**AP3B1 – AP-3 complex subunit beta in Equus caballus [ENSECAP00000020758]**

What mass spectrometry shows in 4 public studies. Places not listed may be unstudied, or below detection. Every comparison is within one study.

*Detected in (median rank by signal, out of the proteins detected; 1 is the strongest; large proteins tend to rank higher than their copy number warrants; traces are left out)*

* myofibroblasts | #1100 of 3200 (1 study)
* right atrium | #1800 of 4800 (1 study)
* left atrium | #1800 of 4500 (1 study)
* right ventricle | #1900 of 4600 (1 study)
* left ventricle | #2000 of 4500 (1 study)
* superficial digital flexor tendon | #2000 of 4600 (1 study)
* articular cartilage | #1600 of 3000 (1 study)
* common digital extensor tendon | #2100 of 3800 (1 study)
* deep digital flexor tendon | #2100 of 3900 (1 study)